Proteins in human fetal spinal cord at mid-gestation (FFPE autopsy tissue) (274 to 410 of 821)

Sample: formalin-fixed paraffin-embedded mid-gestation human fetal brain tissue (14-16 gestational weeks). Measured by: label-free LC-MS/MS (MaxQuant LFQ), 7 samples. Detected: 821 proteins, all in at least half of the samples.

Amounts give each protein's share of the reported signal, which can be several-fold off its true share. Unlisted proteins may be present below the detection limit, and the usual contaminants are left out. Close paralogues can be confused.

{"Gene": "XRCC6", "Protein": "X-ray repair cross-complementing protein 6", "Share (ppm)": 350, "Seen in": "7/7"}
{"Gene": "PCBP1", "Protein": "Poly(rC)-binding protein 1", "Share (ppm)": 340, "Seen in": "7/7"}
{"Gene": "UBE2V1", "Protein": "Ubiquitin-conjugating enzyme E2 variant 1", "Share (ppm)": 340, "Seen in": "6/7"}
{"Gene": "H2AZ2/H2AZ1", "Protein": "Histone H2A.V", "Share (ppm)": 340, "Seen in": "7/7"}
{"Gene": "RPLP0/RPLP0P6", "Protein": "Large ribosomal subunit protein uL10", "Share (ppm)": 340, "Seen in": "7/7"}
{"Gene": "PEA15", "Protein": "Astrocytic phosphoprotein PEA-15", "Share (ppm)": 340, "Seen in": "7/7"}
{"Gene": "MARCKSL1", "Protein": "MARCKS-related protein", "Share (ppm)": 340, "Seen in": "6/7"}
{"Gene": "VGF", "Protein": "Neurosecretory protein VGF", "Share (ppm)": 330, "Seen in": "7/7"}
{"Gene": "MYO5A", "Protein": "Unconventional myosin-Va", "Share (ppm)": 330, "Seen in": "7/7"}
{"Gene": "LSM3", "Protein": "U6 snRNA-associated Sm-like protein LSm3", "Share (ppm)": 330, "Seen in": "7/7"}
{"Gene": "PHB2", "Protein": "Prohibitin-2", "Share (ppm)": 330, "Seen in": "7/7"}
{"Gene": "RAP1B/RAP1A/RAP1BL", "Protein": "Ras-related protein Rap-1b", "Share (ppm)": 330, "Seen in": "6/7"}
{"Gene": "LMNB2", "Protein": "Lamin-B2", "Share (ppm)": 330, "Seen in": "7/7"}
{"Gene": "ACOT7", "Protein": "Cytosolic acyl coenzyme A thioester hydrolase", "Share (ppm)": 330, "Seen in": "7/7"}
{"Gene": "NME2/NME2P1", "Protein": "Nucleoside diphosphate kinase B", "Share (ppm)": 330, "Seen in": "6/7"}
{"Gene": "FABP3", "Protein": "Fatty acid-binding protein, heart", "Share (ppm)": 330, "Seen in": "6/7"}
{"Gene": "SLC1A3", "Protein": "Excitatory amino acid transporter 1", "Share (ppm)": 330, "Seen in": "6/7"}
{"Gene": "UGP2", "Protein": "UTP--glucose-1-phosphate uridylyltransferase", "Share (ppm)": 320, "Seen in": "7/7"}
{"Gene": "PALM", "Protein": "Paralemmin-1", "Share (ppm)": 320, "Seen in": "7/7"}
{"Gene": "DDX17", "Protein": "Probable ATP-dependent RNA helicase DDX17", "Share (ppm)": 320, "Seen in": "7/7"}
{"Gene": "RAB10", "Protein": "Ras-related protein Rab-10", "Share (ppm)": 320, "Seen in": "7/7"}
{"Gene": "NOVA2", "Protein": "RNA-binding protein Nova-2", "Share (ppm)": 320, "Seen in": "7/7"}
{"Gene": "CDH13", "Protein": "Cadherin-13", "Share (ppm)": 320, "Seen in": "7/7"}
{"Gene": "PFN2", "Protein": "Profilin-2", "Share (ppm)": 320, "Seen in": "7/7"}
{"Gene": "NSFL1C", "Protein": "NSFL1 cofactor p47", "Share (ppm)": 320, "Seen in": "7/7"}
{"Gene": "PSMA3", "Protein": "Proteasome subunit alpha type-3", "Share (ppm)": 310, "Seen in": "7/7"}
{"Gene": "RPL6", "Protein": "Large ribosomal subunit protein eL6", "Share (ppm)": 310, "Seen in": "7/7"}
{"Gene": "FARSA", "Protein": "Phenylalanine--tRNA ligase alpha subunit", "Share (ppm)": 310, "Seen in": "7/7"}
{"Gene": "AHCYL2", "Protein": "Adenosylhomocysteinase 3", "Share (ppm)": 310, "Seen in": "7/7"}
{"Gene": "PSMB5", "Protein": "Proteasome subunit beta type-5", "Share (ppm)": 310, "Seen in": "7/7"}
{"Gene": "LSAMP", "Protein": "Limbic system-associated membrane protein", "Share (ppm)": 310, "Seen in": "7/7"}
{"Gene": "H1-3", "Protein": "Histone H1.3", "Share (ppm)": 310, "Seen in": "6/7"}
{"Gene": "RUVBL2", "Protein": "RuvB-like 2", "Share (ppm)": 300, "Seen in": "7/7"}
{"Gene": "QDPR", "Protein": "Dihydropteridine reductase", "Share (ppm)": 300, "Seen in": "7/7"}
{"Gene": "CYFIP1", "Protein": "Cytoplasmic FMR1-interacting protein 1", "Share (ppm)": 300, "Seen in": "7/7"}
{"Gene": "C3", "Protein": "Complement C3", "Share (ppm)": 300, "Seen in": "7/7"}
{"Gene": "ATP6V0A1", "Protein": "V-type proton ATPase 116 kDa subunit a 1", "Share (ppm)": 290, "Seen in": "7/7"}
{"Gene": "PITHD1", "Protein": "PITH domain-containing protein 1", "Share (ppm)": 290, "Seen in": "7/7"}
{"Gene": "DSTN", "Protein": "Destrin", "Share (ppm)": 290, "Seen in": "7/7"}
{"Gene": "KRAS", "Protein": "GTPase KRas", "Share (ppm)": 290, "Seen in": "7/7"}
{"Gene": "GSTP1", "Protein": "Glutathione S-transferase P", "Share (ppm)": 290, "Seen in": "6/7"}
{"Gene": "RAC3/RAC2", "Protein": "Ras-related C3 botulinum toxin substrate 3", "Share (ppm)": 290, "Seen in": "7/7"}
{"Gene": "COL6A1", "Protein": "Collagen alpha-1(VI) chain", "Share (ppm)": 280, "Seen in": "5/7"}
{"Gene": "TMSB15B/TMSB15A", "Protein": "Thymosin beta-15B", "Share (ppm)": 280, "Seen in": "5/7"}
{"Gene": "RPS4X", "Protein": "Small ribosomal subunit protein eS4, X isoform", "Share (ppm)": 280, "Seen in": "7/7"}
{"Gene": "RPL18", "Protein": "Large ribosomal subunit protein eL18", "Share (ppm)": 280, "Seen in": "7/7"}
{"Gene": "PPP3CA", "Protein": "Protein phosphatase 3 catalytic subunit alpha", "Share (ppm)": 280, "Seen in": "7/7"}
{"Gene": "RPS10/RPS10P5", "Protein": "Small ribosomal subunit protein eS10", "Share (ppm)": 280, "Seen in": "7/7"}
{"Gene": "RAB14", "Protein": "Ras-related protein Rab-14", "Share (ppm)": 280, "Seen in": "7/7"}
{"Gene": "CCT5", "Protein": "T-complex protein 1 subunit epsilon", "Share (ppm)": 280, "Seen in": "7/7"}
{"Gene": "PDXP", "Protein": "Chronophin", "Share (ppm)": 280, "Seen in": "7/7"}
{"Gene": "RPL22", "Protein": "Large ribosomal subunit protein eL22", "Share (ppm)": 280, "Seen in": "7/7"}
{"Gene": "LGALS1", "Protein": "Galectin-1", "Share (ppm)": 280, "Seen in": "7/7"}
{"Gene": "ILF2", "Protein": "Interleukin enhancer-binding factor 2", "Share (ppm)": 280, "Seen in": "7/7"}
{"Gene": "PSMA5", "Protein": "Proteasome subunit alpha type-5", "Share (ppm)": 270, "Seen in": "7/7"}
{"Gene": "GSN", "Protein": "Gelsolin", "Share (ppm)": 270, "Seen in": "7/7"}
{"Gene": "CS", "Protein": "Citrate synthase, mitochondrial", "Share (ppm)": 270, "Seen in": "7/7"}
{"Gene": "STX7", "Protein": "Syntaxin-7", "Share (ppm)": 270, "Seen in": "7/7"}
{"Gene": "VDAC1", "Protein": "Non-selective voltage-gated ion channel VDAC1", "Share (ppm)": 270, "Seen in": "6/7"}
{"Gene": "VAPB", "Protein": "Vesicle-associated membrane protein-associated protein B/C", "Share (ppm)": 270, "Seen in": "7/7"}
{"Gene": "RAB18", "Protein": "Ras-related protein Rab-18", "Share (ppm)": 270, "Seen in": "7/7"}
{"Gene": "DCTN1", "Protein": "Dynactin subunit 1", "Share (ppm)": 270, "Seen in": "6/7"}
{"Gene": "RAB3A", "Protein": "Ras-related protein Rab-3A", "Share (ppm)": 260, "Seen in": "7/7"}
{"Gene": "MAP1LC3B/MAP1LC3B2", "Protein": "Microtubule-associated protein 1 light chain 3 beta", "Share (ppm)": 260, "Seen in": "6/7"}
{"Gene": "MAP6", "Protein": "Microtubule-associated protein 6", "Share (ppm)": 260, "Seen in": "7/7"}
{"Gene": "RACK1", "Protein": "Small ribosomal subunit protein RACK1", "Share (ppm)": 260, "Seen in": "6/7"}
{"Gene": "CANX", "Protein": "Calnexin", "Share (ppm)": 260, "Seen in": "6/7"}
{"Gene": "DDX39B/DDX39A", "Protein": "Spliceosome RNA helicase DDX39B", "Share (ppm)": 260, "Seen in": "7/7"}
{"Gene": "RAB6B", "Protein": "Ras-related protein Rab-6B", "Share (ppm)": 260, "Seen in": "7/7"}
{"Gene": "DCLK1", "Protein": "Serine/threonine-protein kinase DCLK1", "Share (ppm)": 260, "Seen in": "7/7"}
{"Gene": "MATR3", "Protein": "Matrin-3", "Share (ppm)": 260, "Seen in": "7/7"}
{"Gene": "MYL6", "Protein": "Myosin light polypeptide 6", "Share (ppm)": 260, "Seen in": "7/7"}
{"Gene": "EZR", "Protein": "Ezrin", "Share (ppm)": 260, "Seen in": "7/7"}
{"Gene": "JPT1", "Protein": "Jupiter microtubule associated homolog 1", "Share (ppm)": 260, "Seen in": "6/7"}
{"Gene": "TPM4", "Protein": "Tropomyosin alpha-4 chain", "Share (ppm)": 260, "Seen in": "7/7"}
{"Gene": "SARS1", "Protein": "Serine--tRNA ligase, cytoplasmic", "Share (ppm)": 250, "Seen in": "7/7"}
{"Gene": "SRP14", "Protein": "Signal recognition particle 14 kDa protein", "Share (ppm)": 250, "Seen in": "7/7"}
{"Gene": "AKR1A1", "Protein": "Aldo-keto reductase family 1 member A1", "Share (ppm)": 250, "Seen in": "6/7"}
{"Gene": "ACTN4", "Protein": "Alpha-actinin-4", "Share (ppm)": 250, "Seen in": "7/7"}
{"Gene": "ST13/ST13P4/ST13P5", "Protein": "Hsc70-interacting protein", "Share (ppm)": 250, "Seen in": "7/7"}
{"Gene": "RPL8", "Protein": "Large ribosomal subunit protein uL2", "Share (ppm)": 250, "Seen in": "7/7"}
{"Gene": "CAMK2B", "Protein": "Calcium/calmodulin-dependent protein kinase type II subunit beta", "Share (ppm)": 250, "Seen in": "7/7"}
{"Gene": "CYB5R3", "Protein": "NADH-cytochrome b5 reductase 3", "Share (ppm)": 250, "Seen in": "7/7"}
{"Gene": "RUVBL1", "Protein": "RuvB-like 1", "Share (ppm)": 250, "Seen in": "7/7"}
{"Gene": "CTSD", "Protein": "Cathepsin D", "Share (ppm)": 240, "Seen in": "6/7"}
{"Gene": "CBR1", "Protein": "Carbonyl reductase [NADPH] 1", "Share (ppm)": 240, "Seen in": "7/7"}
{"Gene": "TXN", "Protein": "Thioredoxin", "Share (ppm)": 240, "Seen in": "6/7"}
{"Gene": "PAFAH1B2", "Protein": "Platelet-activating factor acetylhydrolase IB subunit alpha2", "Share (ppm)": 240, "Seen in": "6/7"}
{"Gene": "PRKACB", "Protein": "cAMP-dependent protein kinase catalytic subunit beta", "Share (ppm)": 240, "Seen in": "7/7"}
{"Gene": "SNAP91", "Protein": "Clathrin coat assembly protein AP180", "Share (ppm)": 240, "Seen in": "7/7"}
{"Gene": "KHSRP", "Protein": "Far upstream element-binding protein 2", "Share (ppm)": 240, "Seen in": "7/7"}
{"Gene": "NACA", "Protein": "Nascent polypeptide-associated complex subunit alpha", "Share (ppm)": 240, "Seen in": "6/7"}
{"Gene": "KIF2A", "Protein": "Kinesin-like protein KIF2A", "Share (ppm)": 230, "Seen in": "6/7"}
{"Gene": "HBZ", "Protein": "Hemoglobin subunit zeta", "Share (ppm)": 230, "Seen in": "5/7"}
{"Gene": "PFDN1", "Protein": "Prefoldin subunit 1", "Share (ppm)": 230, "Seen in": "7/7"}
{"Gene": "AKR1B1", "Protein": "Aldo-keto reductase family 1 member B1", "Share (ppm)": 230, "Seen in": "7/7"}
{"Gene": "RPS8", "Protein": "Small ribosomal subunit protein eS8", "Share (ppm)": 230, "Seen in": "7/7"}
{"Gene": "NAGK", "Protein": "N-acetyl-D-glucosamine kinase", "Share (ppm)": 230, "Seen in": "7/7"}
{"Gene": "DNM1L", "Protein": "Dynamin-1-like protein", "Share (ppm)": 230, "Seen in": "7/7"}
{"Gene": "AHSG", "Protein": "Alpha-2-HS-glycoprotein", "Share (ppm)": 220, "Seen in": "6/7"}
{"Gene": "HSPA4", "Protein": "Heat shock 70 kDa protein 4", "Share (ppm)": 220, "Seen in": "6/7"}
{"Gene": "AGT", "Protein": "Angiotensinogen", "Share (ppm)": 220, "Seen in": "7/7"}
{"Gene": "EPB41L3", "Protein": "Band 4.1-like protein 3", "Share (ppm)": 220, "Seen in": "7/7"}
{"Gene": "RPL30", "Protein": "Large ribosomal subunit protein eL30", "Share (ppm)": 220, "Seen in": "6/7"}
{"Gene": "GNG2", "Protein": "Guanine nucleotide-binding protein G(I)/G(S)/G(O) subunit gamma-2", "Share (ppm)": 220, "Seen in": "4/7"}
{"Gene": "SEPTIN7", "Protein": "Septin-7", "Share (ppm)": 220, "Seen in": "6/7"}
{"Gene": "RPS15A", "Protein": "Small ribosomal subunit protein uS8", "Share (ppm)": 220, "Seen in": "7/7"}
{"Gene": "CNTNAP1", "Protein": "Contactin-associated protein 1", "Share (ppm)": 220, "Seen in": "6/7"}
{"Gene": "ELAVL2", "Protein": "ELAV-like protein 2", "Share (ppm)": 220, "Seen in": "6/7"}
{"Gene": "TUBA1B", "Protein": "Tubulin alpha-1B chain", "Share (ppm)": 210, "Seen in": "4/7"}
{"Gene": "RAB5C", "Protein": "Ras-related protein Rab-5C", "Share (ppm)": 210, "Seen in": "7/7"}
{"Gene": "FAU", "Protein": "Ubiquitin-like FUBI-ribosomal protein eS30 fusion protein", "Share (ppm)": 210, "Seen in": "6/7"}
{"Gene": "CORO1C", "Protein": "Coronin-1C", "Share (ppm)": 210, "Seen in": "7/7"}
{"Gene": "TPPP3", "Protein": "Tubulin polymerization-promoting protein family member 3", "Share (ppm)": 210, "Seen in": "6/7"}
{"Gene": "PDIA6", "Protein": "Protein disulfide-isomerase A6", "Share (ppm)": 210, "Seen in": "6/7"}
{"Gene": "YWHAB", "Protein": "14-3-3 protein beta/alpha", "Share (ppm)": 210, "Seen in": "7/7"}
{"Gene": "RPS19", "Protein": "Small ribosomal subunit protein eS19", "Share (ppm)": 210, "Seen in": "6/7"}
{"Gene": "NTM", "Protein": "Neurotrimin", "Share (ppm)": 210, "Seen in": "7/7"}
{"Gene": "GOT2", "Protein": "Aspartate aminotransferase, mitochondrial", "Share (ppm)": 210, "Seen in": "7/7"}
{"Gene": "PDXK", "Protein": "Pyridoxal kinase", "Share (ppm)": 210, "Seen in": "6/7"}
{"Gene": "CKMT1A", "Protein": "Creatine kinase U-type, mitochondrial", "Share (ppm)": 210, "Seen in": "6/7"}
{"Gene": "CSTB", "Protein": "Cystatin-B", "Share (ppm)": 210, "Seen in": "6/7"}
{"Gene": "PPP3CB", "Protein": "Serine/threonine-protein phosphatase 2B catalytic subunit beta isoform", "Share (ppm)": 200, "Seen in": "7/7"}
{"Gene": "ECH1", "Protein": "Delta(3,5)-Delta(2,4)-dienoyl-CoA isomerase, mitochondrial", "Share (ppm)": 200, "Seen in": "5/7"}
{"Gene": "ARF1/ARF3", "Protein": "ADP-ribosylation factor 1", "Share (ppm)": 200, "Seen in": "6/7"}
{"Gene": "MAPRE1", "Protein": "Microtubule-associated protein RP/EB family member 1", "Share (ppm)": 200, "Seen in": "6/7"}
{"Gene": "CORO1A", "Protein": "Coronin-1A", "Share (ppm)": 200, "Seen in": "7/7"}
{"Gene": "PAICS", "Protein": "Bifunctional phosphoribosylaminoimidazole carboxylase/phosphoribosylaminoimidazole succinocarboxamide synthetase", "Share (ppm)": 200, "Seen in": "7/7"}
{"Gene": "PARP1", "Protein": "Poly [ADP-ribose] polymerase 1", "Share (ppm)": 200, "Seen in": "6/7"}
{"Gene": "SYN1", "Protein": "Synapsin-1", "Share (ppm)": 200, "Seen in": "7/7"}
{"Gene": "FLNA", "Protein": "Filamin-A", "Share (ppm)": 200, "Seen in": "7/7"}
{"Gene": "RPL31", "Protein": "Large ribosomal subunit protein eL31", "Share (ppm)": 200, "Seen in": "5/7"}
{"Gene": "RPS23", "Protein": "Small ribosomal subunit protein uS12", "Share (ppm)": 200, "Seen in": "7/7"}
{"Gene": "SUB1", "Protein": "Activated RNA polymerase II transcriptional coactivator p15", "Share (ppm)": 200, "Seen in": "6/7"}
{"Gene": "COL1A2", "Protein": "Collagen alpha-2(I) chain", "Share (ppm)": 200, "Seen in": "6/7"}
{"Gene": "ELAVL1", "Protein": "ELAV-like protein 1", "Share (ppm)": 200, "Seen in": "7/7"}
{"Gene": "ANXA1", "Protein": "Annexin A1", "Share (ppm)": 190, "Seen in": "6/7"}